PA4010 (Putative 3-methyladenine DNA glycosylase), Pseudomonas aeruginosa [Q9HX17]

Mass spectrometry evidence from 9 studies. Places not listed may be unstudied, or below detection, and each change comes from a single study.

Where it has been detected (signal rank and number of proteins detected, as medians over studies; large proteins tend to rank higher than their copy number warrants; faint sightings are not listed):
cultured cells (Pseudomonas aeruginosa with Pseudomonas phage WCHPA-P1)  #780 of 3400 (1 study)
cultured cells (Pseudomonas aeruginosa with Pseudomonas phage phiKZ)  #980 of 2700 (1 study)
cultured cells  #1600 of 2800 (7 studies, 1200 to 1900)

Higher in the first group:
Pseudomonas aeruginosa cultured in LB medium to early stationary phase; oxaborole-resistant mutant 10 vs wild type: 1.8-fold (n=4)
Pseudomonas aeruginosa cultured in LB medium to early stationary phase; oxaborole-resistant mutant 11 vs wild type: 1.7-fold (n=4)